## Mus musculus Pex19 – Peroxisomal biogenesis factor 19

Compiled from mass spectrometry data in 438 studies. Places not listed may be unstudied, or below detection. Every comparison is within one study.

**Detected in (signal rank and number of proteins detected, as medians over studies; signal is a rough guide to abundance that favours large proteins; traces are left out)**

  gonadal adipose tissue; no. 610 of 6400 (1 study)
  immortalized macrophages; no. 740 of 4900 (1 study)
  granulosa cells; no. 880 of 3200 (1 study)
  muscle-tendon junction; no. 910 of 3400 (1 study)
  embryo head; no. 1400 of 7400 (1 study)
  heart left ventricle; no. 1000 of 3500 (2 studies, 870 to 1100)
  morula; no. 960 of 3300 (1 study)
  posterior presomitic mesoderm; no. 1500 of 7400 (1 study)
  cortex; no. 1400 of 6700 (1 study)
  embryonic cerebral cortex; no. 1400 of 6200 (2 studies, 990 to 1800)
  intestine; no. 1600 of 7600 (3 studies, 1000 to 1600)
  epididymal white adipose tissue; no. 1300 of 4800 (5 studies, 720 to 1500)
  diaphragm; no. 1500 of 6100 (1 study)
  pericytes; no. 1400 of 5000 (1 study)
  somites; no. 1700 of 7500 (1 study)
  brown adipose tissue; no. 1400 of 4700 (7 studies, 710 to 4800)
  anterior presomitic mesoderm; no. 1700 of 7500 (1 study)
  C2C12 myotubes; no. 1200 of 3600 (3 studies, 1100 to 1400)
  spinal cord neural stem cells; no. 1500 of 5400 (1 study)
  neural progenitor cells; no. 1400 of 4600 (2 studies, 960 to 1900)
  lens; no. 1200 of 3200 (1 study)
  skin fibroblasts; no. 1600 of 5400 (1 study)
  left ventricle; no. 1500 of 4800 (5 studies, 450 to 2200)
  heart; no. 1400 of 3700 (29 studies, middle half 1100 to 1700)
  lung adenocarcinoma cells; no. 1700 of 5500 (1 study)
  left atrium; no. 1700 of 5500 (1 study)
  C2C12 myoblasts; no. 960 of 1700 (1 study)
  podocytes; no. 2000 of 7400 (1 study)
  large intestine; no. 2000 of 7300 (1 study)
  right ventricle; no. 1600 of 4900 (3 studies, 1300 to 1700)
  mast cells; no. 1900 of 6600 (1 study)
  renal proximal tubule cells; no. 1100 of 2000 (1 study)
  tibialis anterior muscle; no. 1100 of 2000 (1 study)
  liver sinusoidal endothelial cells; no. 1900 of 6500 (1 study)
  tendon; no. 1400 of 3600 (1 study)
  MIN6 cells; no. 2200 of 8300 (1 study)
  prefrontal cortex; no. 1900 of 6300 (2 studies, 1900 to 2000)
  adipose tissue; no. 2000 of 6500 (1 study)
  liver; no. 1700 of 5000 (74 studies, middle half 1400 to 2100)
  B16-F10 cells; no. 2100 of 7400 (1 study)
  calvarial osteoblasts; no. 1800 of 4800 (1 study)
  testis; no. 2000 of 6600 (4 studies, 1300 to 7000)
  gonadal white adipocytes; no. 2200 of 7600 (1 study)
  right atrium; no. 1900 of 5500 (1 study)
  skeletal muscle; no. 1600 of 3800 (8 studies, middle half 930 to 2000)
  hepatoma cells; no. 2400 of 8600 (1 study)
  small intestine; no. 2000 of 6000 (2 studies, 1400 to 2600)
  fetal liver HSPCs; no. 1600 of 3800 (1 study)
  neocortex; no. 1900 of 5100 (1 study)
  inhibitory forebrain neurons; no. 1600 of 3800 (1 study)
  BV-2 cells; no. 2100 of 6100 (4 studies, 1300 to 3100)
  head; no. 2100 of 5800 (1 study)
  corpus callosum; no. 1800 of 4500 (1 study)
  sciatic nerve; no. 2000 of 5500 (6 studies, 670 to 3600)
  KPK cells; no. 1700 of 3700 (1 study)
  blood progenitor cells; no. 2500 of 8300 (1 study)
  MutuDC cells; no. 2200 of 6400 (1 study)
  muscle; no. 1600 of 3500 (2 studies, 1400 to 1900)
  Ba/F3 cells; no. 2100 of 5700 (1 study)
  reticulocytes; no. 1400 of 2700 (1 study)
  urine; no. 1300 of 2000 (1 study)
  pancreatic cancer cells; no. 2400 of 7100 (1 study)
  glomeruli; no. 2800 of 9700 (1 study)
  subcutaneous white adipose tissue; no. 2200 of 6100 (3 studies, 740 to 2500)
  AML12 cells; no. 1800 of 4100 (3 studies, 1100 to 4300)
  cultured hippocampal neurons; no. 1900 of 4400 (1 study)
  sublingual gland; no. 1800 of 3900 (1 study)
  thalamus; no. 2700 of 8800 (1 study)
  E0771 cells; no. 2300 of 6000 (1 study)
  hepatocytes; no. 2100 of 5300 (4 studies, 710 to 3300)
  3T3-L1 adipocytes; no. 1400 of 2200 (1 study)
  gastrocnemius muscle; no. 1900 of 4100 (3 studies, 1200 to 2700)
  dorsal root ganglion; no. 2600 of 7900 (3 studies, 2400 to 2900)
  kidney tubules; no. 2300 of 6100 (2 studies, 2000 to 2600)
  aorta; no. 1900 of 4200 (2 studies, 1800 to 2100)
  Hoxb8 progenitor cells; no. 2100 of 4800 (1 study)
  cardiac outflow tract; no. 2400 of 6200 (1 study)
  kidney; no. 2300 of 5900 (17 studies, middle half 2000 to 2500)
  Th2 cells; no. 2600 of 7200 (1 study)
  rectus femoris muscle; no. 1600 of 2700 (1 study)
  pancreatic epithelial cells; no. 2300 of 5400 (1 study)
  colon epithelial cells; no. 2600 of 6800 (3 studies, 2300 to 4200)
  peripheral nerve; no. 1700 of 2900 (1 study)
  8-cell embryo; no. 1500 of 2400 (1 study)
  muscle satellite cells; no. 1600 of 2700 (1 study)
  ovary; no. 2600 of 6900 (2 studies, 1900 to 3300)
  spleen; no. 2700 of 7000 (10 studies, middle half 2200 to 3000)
  embryo; no. 2400 of 5700 (1 study)
  brain; no. 2400 of 5700 (30 studies, middle half 2000 to 3000)
  cortical cultures; no. 2100 of 4200 (1 study)
  neural stem cells; no. 2000 of 3700 (4 studies, 670 to 2500)
  colon epithelium (Mus musculus with Citrobacter rodentium); no. 2600 of 6300 (1 study)
  submandibular gland; no. 2000 of 3900 (1 study)
  cortical neurons (Mus musculus with West Nile virus); no. 2300 of 4800 (1 study)
  iKras PDAC cells; no. 2300 of 5100 (1 study)
  ML-1 cells; no. 2800 of 7100 (1 study)
  cortical neurons; no. 2500 of 5800 (6 studies, 1700 to 2800)
  cerebral cortex; no. 2700 of 6500 (8 studies, middle half 2100 to 2800)
  hematopoietic progenitor cells; no. 2700 of 6600 (1 study)
  lung; no. 2700 of 6300 (13 studies, middle half 2200 to 2900)
  stomach; no. 2900 of 7700 (3 studies, 2700 to 5400)
  spinal cord; no. 2400 of 5100 (2 studies, 1900 to 2900)
  bEnd.3 cells; no. 2500 of 5300 (2 studies, 2100 to 2800)
  peritoneal macrophages; no. 2800 of 6800 (1 study)
  spermatogonia; no. 2600 of 5900 (2 studies, 2300 to 3000)
  colon; no. 3100 of 8200 (4 studies, 1600 to 4100)
  mixed forebrain culture; no. 2000 of 3300 (1 study)
  fibroblasts; no. 2700 of 6400 (2 studies, 2400 to 3100)
  spinal cord stem cell cultures; no. 2400 of 4900 (1 study)
  KP-1 cells; no. 2100 of 3600 (1 study)
  mammary tumor cells; no. 1800 of 2700 (1 study)
  cerebellum; no. 2700 of 6000 (6 studies, 1500 to 4400)
  bone marrow pro/pre-B cells; no. 2200 of 4200 (1 study)
  heart infarct border zone; no. 1900 of 2900 (1 study)
  pluripotent stem cells; no. 2900 of 7000 (1 study)
  hippocampus; no. 2500 of 5200 (17 studies, middle half 2100 to 3400)
  paw skin; no. 2900 of 6900 (2 studies, 2700 to 3100)
  cortical cultures (Mus musculus with Human alphaherpesvirus 1); no. 2200 of 4100 (1 study)
  NCU10K cells; no. 2100 of 3600 (1 study)
  retinal progenitor cells; no. 2400 of 4700 (1 study)
  bone marrow-derived macrophages; no. 3000 of 7100 (4 studies, 1900 to 3700)
  hippocampal neurons; no. 3100 of 7300 (2 studies, 1400 to 4700)
  immortalized bone marrow-derived macrophages; no. 2500 of 4800 (2 studies, 2000 to 3000)
  astrocytes; no. 3000 of 6800 (2 studies, 2400 to 3500)
  quadriceps muscle; no. 2300 of 4200 (2 studies, 1500 to 3100)
  blastocyst; no. 2300 of 4200 (1 study)
  gastruloids; no. 2500 of 5000 (1 study)
  muscle stem cells; no. 2800 of 5900 (2 studies, 2000 to 3600)
  lung tumor; no. 2700 of 5500 (1 study)
  thymus; no. 3200 of 7800 (3 studies, 1900 to 4000)
  embryonic fibroblasts; no. 2900 of 6500 (13 studies, middle half 2500 to 3100)
  T cells; no. 3200 of 7400 (1 study)
  brain endothelial cells; no. 2600 of 4900 (2 studies)
  soleus muscle; no. 2200 of 3500 (4 studies, 730 to 2800)
  CD8+ T cells; no. 3100 of 7100 (5 studies, 1900 to 4300)
  glomerulus; no. 2900 of 6100 (3 studies, 2800 to 2900)
  cortico-hippocampal neurons; no. 2300 of 3800 (1 study)
  liver-recruited macrophages; no. 2500 of 4600 (1 study)
  round spermatids; no. 2900 of 6100 (2 studies, 2600 to 3200)
  intestinal organoids; no. 2500 of 4600 (3 studies, 1700 to 4200)
  CD4+ T cells; no. 2900 of 6100 (3 studies, 2900 to 3400)
  ileum; no. 2900 of 6100 (1 study)
  pancreatic islets; no. 2900 of 5900 (3 studies, 2100 to 4400)
  bone marrow-derived dendritic cells; no. 2200 of 3200 (1 study)
  splenic red pulp macrophages; no. 3100 of 6400 (1 study)
  GT1-7 cells; no. 2300 of 3700 (1 study)
  oocytes; no. 2300 of 3700 (1 study)
  embryonic stem cells; no. 2800 of 5300 (18 studies, middle half 2300 to 3200)
  lung fibroblasts; no. 3300 of 7100 (1 study)
  Hoxb8-derived macrophages; no. 2800 of 5100 (2 studies, 1900 to 3700)
  cecum; no. 2500 of 4200 (1 study)
  femur; no. 3100 of 6200 (1 study)
  Neuro-2a cells; no. 2900 of 5500 (2 studies, 2400 to 3400)
  spleen T cells; no. 2300 of 3300 (1 study)
  AML cells; no. 2900 of 5600 (1 study)
  ventral tegmental area; no. 2200 of 3200 (1 study)
  kidney glomerulus; no. 3700 of 8800 (1 study)
  peritoneal mast cells; no. 2700 of 4700 (1 study)
  proximal colon; no. 3100 of 5900 (1 study)
  peritoneal exudate cells; no. 2800 of 4700 (1 study)
  NIH-3T3 cells; no. 3000 of 5300 (6 studies, 2300 to 3800)
  distal colon; no. 3200 of 6000 (1 study)
  forebrain; no. 3600 of 7600 (1 study)
  full-grown oocytes; no. 2600 of 3800 (2 studies, 2300 to 2800)
  back skin; no. 2500 of 3600 (1 study)
  pelvis; no. 3300 of 6100 (1 study)
  activated splenocytes; no. 3000 of 5000 (1 study)
  natural killer cells; no. 2900 of 4600 (2 studies, 2800 to 2900)
  mIMCD3 cells; no. 3100 of 5400 (1 study)
  spermatocytes; no. 3600 of 7000 (1 study)
  forearm bone; no. 3400 of 6400 (1 study)
  retina; no. 2900 of 4500 (3 studies, 2800 to 4400)
  olfactory bulb; no. 3000 of 4800 (2 studies, 1500 to 4600)
  preCFU-E bone marrow progenitors; no. 2900 of 4400 (1 study)
  cortical GFP-negative cells; no. 3100 of 4700 (1 study)
  microglia; no. 3600 of 6300 (3 studies, 3200 to 4800)
  bone marrow; no. 4000 of 7600 (2 studies, 2900 to 5000)
  neuroblastoma tumor; no. 4100 of 8200 (2 studies, 2800 to 5400)
  mammary xenograft tumor (Homo sapiens with Mus musculus); no. 4100 of 8100 (1 study)
  hypothalamus; no. 3900 of 7100 (3 studies, 3300 to 4000)
  Hepa 1-6 cells; no. 3700 of 6100 (2 studies, 3000 to 4300)
  neural retina; no. 3700 of 6200 (2 studies, 3200 to 4200)
  preosteoclasts; no. 3600 of 5600 (1 study)
  striatum; no. 3800 of 6100 (6 studies, 1900 to 4400)
  cytotoxic T cells; no. 3900 of 6300 (4 studies, 3200 to 4300)
  activated B cells; no. 4300 of 7800 (2 studies, 3800 to 4900)
  primary myoblasts; no. 3800 of 6000 (1 study)
  MH22a cells; no. 4000 of 6300 (1 study)
  intestinal epithelial cells; no. 4600 of 7300 (1 study)
  spinal cord macrophages; no. 4900 of 8400 (1 study)
  IMG microglial cells; no. 4900 of 8100 (1 study)
  bone marrow inflammatory monocytes; no. 4400 of 6700 (1 study)
  B cells; no. 4700 of 7500 (1 study)
  visceral adipose tissue; no. 5800 of 8700 (1 study)

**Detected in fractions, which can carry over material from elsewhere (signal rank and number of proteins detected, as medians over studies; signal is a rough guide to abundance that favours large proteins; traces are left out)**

  astrocytes, culture medium; no. 760 of 3400 (1 study)
  cerebral cortex, cytosol; no. 1300 of 8200 (1 study)
  cortical neuron neurites, neurites; no. 980 of 4500 (1 study)
  hippocampus, cytosol; no. 1400 of 7800 (1 study)
  kidney, nuclear extract; no. 1600 of 7200 (1 study)
  cortical neuron soma, soma; no. 1500 of 5800 (1 study)
  liver, nuclear extract; no. 1600 of 6500 (1 study)
  gonadal white adipocytes, culture medium; no. 1700 of 6900 (1 study)
  hippocampus, synaptosomes; no. 1900 of 8100 (1 study)
  cerebral cortex, synaptosomes; no. 2200 of 8100 (1 study)

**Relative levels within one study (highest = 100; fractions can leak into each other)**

  left ventricle 100, right ventricle 66, left atrium 40, right atrium 33
  BV-2 cells 100, microglia 20
  liver 100, kidney 79, brain 56
  gonadal adipose tissue 100, subcutaneous white adipose tissue 77, liver 67, skeletal muscle 55, down to bone marrow 11
  sciatic nerve 100, dorsal root ganglion 67, paw skin 64, dorsal spinal cord 24
  fractions of neural stem cells: cytosol 100, whole 68, nucleus 15

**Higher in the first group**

  activated vs naive [primary B cells from mouse lymph nodes]: 37-fold (n=3)
  LPS and IL-4 (24 h) vs naive [CD19+ B cells sorted from lymph nodes of adult C57BL/6 mice]: 13-fold (n=3)
  anti-CD40 (40 h) vs naive [B cells purified from lymph nodes of adult C57BL/6 mice]: 2.1-fold (n=3)
  anti-CD40 + IL-4 (40 h) vs naive [B cells purified from lymph nodes of adult C57BL/6 mice]: 28-fold (n=3)
  anti-IgM (40 h) vs naive [B cells purified from lymph nodes of adult C57BL/6 mice]: 28-fold (n=3)
  anti-IgM + anti-CD40 (40 h) vs naive [B cells purified from lymph nodes of adult C57BL/6 mice]: 29-fold (n=3); this study has 2 more such comparisons
  blastocyst vs full-grown oocyte [blastocysts from C57BL/6J female x PWK/PhJ male mice, cultured in vitro from 8-cell embryos vs full-grown oocytes of C57BL/6J female mice]: 1.7-fold (n=2)
  Emc3 knockout vs floxed control [brown adipose tissue of mice]: 1.9-fold (n=3)
  Acly shRNA knockdown vs control [mouse C3H10T1/2 cells]: 1.8-fold (n=3)
  high-fat diet-induced obesity vs chow-fed control [inguinal white adipose tissue of adult male C57BL/6J mice]: 2.8-fold (n=5)
  differentiated enterocyte-like state (Wnt inhibition with IWP-2) vs crypt-like state (Wnt stimulation with CHIR99021) [mini-gut organoids grown from mouse Lgr5+ intestinal stem cells in Matrigel]: 1.8-fold (n=3)
  differentiated (Wnt inhibition, IWP-2) vs crypt-like (Wnt stimulation, CHIR99021) [mini-gut organoids grown in Matrigel from mouse Lgr5+ intestinal stem cells]: 1.8-fold (n=3)
  hepatocyte-specific Atg7 knockout vs control [cytoplasmic fraction of livers from 3-month-old C57BL/6 mice]: 2.3-fold
  hepatocyte Atg7 knockout with p62 S351A vs control [cytoplasmic fraction of livers from 3-month-old C57BL/6 mice]: 2.2-fold
  valinomycin with oleic acid vs valinomycin alone [mouse NIH-3T3 fibroblasts]: quantified only in Valinomycin + oleic acid (n=3)
  p300/CBP double knockout (day 5) vs wild type [tibialis anterior skeletal muscle of adult mice]: 1.6-fold (n=3)
  high-fat diet vs control diet [subcutaneous white adipose tissue of adult male C57BL/6 mice]: 2-fold (n=6)
  cold (5 °C) vs thermoneutral (30 °C), 3 weeks [subcutaneous white adipose tissue of male C57BL/6J mice]: 1.9-fold (n=5)

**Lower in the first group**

  Lactobacillus reuteri lysate vs untreated, day 8 of differentiation [3T3-L1 adipocytes differentiated in culture]: 1.7-fold (n=4)
  Pex2 knockout vs control [cerebral cortex of 10-day-old mice]: 1.5-fold (n=5)
  wild-type C. rodentium-attached cells (6 dpi) vs uninfected [EpCAM+ colonic epithelial cells sorted from distal colon of C57BL/6 mice]: 1.4-fold (n=3)
  CRM12 C. rodentium-attached cells (6 dpi) vs uninfected [EpCAM+ colonic epithelial cells sorted from distal colon of C57BL/6 mice]: 1.4-fold (n=3)
  C. rodentium-attached vs non-attached cells, wild-type infection at 6 dpi [EpCAM+ colonic epithelial cells sorted from distal colon of C57BL/6 mice]: 1.4-fold (n=3)
  C. rodentium-attached vs non-attached cells, CRM12 infection at 6 dpi [EpCAM+ colonic epithelial cells sorted from distal colon of C57BL/6 mice]: 1.4-fold (n=3)
  NMDA-induced chemical LTD vs untreated [primary cortical neurons cultured from E16.5 C57BL/6 mouse embryos]: 1.3-fold (n=4)
  ZNG1 mutant vs wild type, both with Beng50 [cultured mouse cells with mutant ZNG1 vs cultured mouse cells with wild-type ZNG1]: 2.3-fold (n=4)
  anti-CD3 restimulation (4.5 h) vs IL-2 maintained unstimulated, both untreated [mouse cytotoxic T lymphocytes (CD8+ effector T cells) expanded in culture]: 1.7-fold (n=4)
  Clpp knockout vs control, both with non-targeting siRNA [immortalized mouse embryonic fibroblasts]: 1.6-fold (n=3)
  Clpp knockout plus Lonp1 knockdown vs control [immortalized mouse embryonic fibroblasts]: 1.6-fold (n=3)
  4 weeks high-fat diet then 4 weeks chow vs 8 weeks regular chow [epididymal visceral white adipose tissue of mice]: 3.2-fold (n=5)
  medium from Atg7 knockout adipocytes vs medium from wild type adipocytes, both on high-fat diet [medium conditioned for 24 h by gonadal white adipose tissue adipocytes from high-fat-diet-fed mice]: 1.7-fold (n=4)
  day 4 neutrophils vs day 0 progenitors, control cells [neutrophils differentiated from mouse Hoxb8 cells for 4 days vs mouse Hoxb8 cell-derived progenitors, before differentiation]: 4.1-fold (n=3)
  LPS (6 h) vs untreated, in MARCKS knockout cells [immortalized mouse macrophages with CRISPR MARCKS knockout]: 1.6-fold (n=3)
  DEN-induced tumor vs saline-treated liver [mitochondria isolated from liver of adult C3H/HeJ mice]: 1.6-fold (n=8)
  osmotic stress (sucrose 450 mosm/L, 24 h) vs control medium, both mock transfected [mouse embryonic fibroblast (MEF) cells]: quantified only in mock control (n=5)
  osmotic stress (sucrose 450 mosm/L, 24 h) vs control medium, both Bpgm knockdown [mouse embryonic fibroblast (MEF) cells]: quantified only in siBPGM control (n=5)
  cycloheximide vs control [mouse NIH/3T3 fibroblasts]: 2.5-fold (n=4)
  24 h 2D culture of primary hepatocytes vs whole liver [primary hepatocytes isolated from liver of adult male C57BL/6NTac mice and 2D-cultured vs liver of adult male C57BL/6NTac mice]: 2.2-fold (n=8)

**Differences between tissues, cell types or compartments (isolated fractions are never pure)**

  brain capillary fraction vs whole brain lysate [Mus musculus]: 4.2-fold lower (n=4)
  dorsal spinal cord vs dorsal root ganglia [Mus musculus]: 2.7-fold lower (n=6)
  kidney vs brain [Mus musculus]: 1.4-fold higher (n=2)
  left atrium vs left ventricle [heart tissue of mice]: 2.5-fold lower (n=3)
  liver vs brain [Mus musculus]: 1.8-fold higher (n=2)
  nucleus vs whole cell input [mouse neural stem cells]: 4.6-fold lower (n=4)
  nucleus vs cytosol [mouse neural stem cells]: 6.2-fold lower (n=4)
  right atrium vs right ventricle [heart tissue of mice]: 2-fold lower (n=3)
  tendon vs central muscle [soleus muscle of mice, dissected into parts]: 2-fold lower (n=4)
  tendon vs muscle-tendon junction [soleus muscle of mice, dissected into parts]: 2-fold lower (n=4)

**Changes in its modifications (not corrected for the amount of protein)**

  S146 phosphorylation (Q8VCI5): human ULK1 re-expression vs vector control, both starved in HBSS [ULK1/ULK2 double knockout mouse embryonic fibroblasts]: 3.7-fold higher (n=5)
  S146 phosphorylation (Q8VCI5): etoposide (0.5 µM, 4 h) vs untreated [mouse embryonic stem cells grown in SILAC medium]: 3.2-fold lower (n=2)
  S35 phosphorylation (Q8VCI5): HBSS starvation (1 h) vs fed DMEM, in ULK1-re-expressing cells [ULK1/ULK2 double knockout mouse embryonic fibroblasts]: 2.2-fold higher (n=5)
  S35 phosphorylation (UID44731): 1 Gy X-rays vs unirradiated, 4 h after irradiation [mouse IB10 embryonic stem cells]: 1.5-fold lower (n=6)
  S35 phosphorylation (Q8VCI5): 450 mOsm/l medium vs 350 mOsm/l control, both at 37 °C [quiescent primary lung fibroblasts from mice, grown to confluence in culture]: 2.2-fold lower (n=2)
  S35 phosphorylation (Q8VCI5): 32 °C vs 37 °C, both in 350 mOsm/l medium [quiescent primary lung fibroblasts from mice, grown to confluence in culture]: 1.3-fold lower (n=2)
  S35 phosphorylation (Q8VCI5): day 3 vs day 1 after plating, wild-type Erk1 [mouse NIH3T3 cell clones stably expressing human Erk1]: 2.1-fold lower (n=3)
  S66 phosphorylation (Q8VCI5): chronic insulin vs untreated, both insulin-stimulated [mouse 3T3-L1 adipocytes differentiated in culture]: 1.7-fold higher (n=4)
  S66 phosphorylation (Q8VCI5): antimycin A vs untreated, both insulin-stimulated [mouse 3T3-L1 adipocytes differentiated in culture]: 1.7-fold higher (n=4)
  S66 phosphorylation (Q8VCI5): HBSS starvation (1 h) vs fed DMEM, in ULK1-re-expressing cells [ULK1/ULK2 double knockout mouse embryonic fibroblasts]: 2.1-fold higher (n=5)
  S66 phosphorylation (Q8VCI5): human ULK1 re-expression vs vector control, both starved in HBSS [ULK1/ULK2 double knockout mouse embryonic fibroblasts]: 24-fold higher (n=5)
  T236 phosphorylation (Q8VCI5): chronic insulin vs untreated, both insulin-stimulated [mouse 3T3-L1 adipocytes differentiated in culture]: 1.8-fold higher (n=4)